Staphylococcus aureus SAOUHSC_00180 – Gfo/Idh/MocA family oxidoreductase

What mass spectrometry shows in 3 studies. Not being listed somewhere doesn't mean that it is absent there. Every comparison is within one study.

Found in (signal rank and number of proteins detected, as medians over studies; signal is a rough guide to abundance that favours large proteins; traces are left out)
- cultured cells — no. 940 of 1600 (2 studies, 920 to 970)

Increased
- monensin-resistant mutant 1 vs susceptible parent strain, in Staphylococcus aureus USA300 JE2 strains grown in Mueller-Hinton broth: 1.3x (n=2)
- monensin-resistant mutant 2 vs susceptible parent strain, in Staphylococcus aureus USA300 JE2 strains grown in Mueller-Hinton broth: 3.3x (n=2)
- monensin-resistant mutant 4 vs susceptible parent strain, in Staphylococcus aureus USA300 JE2 strains grown in Mueller-Hinton broth: 1.4x (n=2)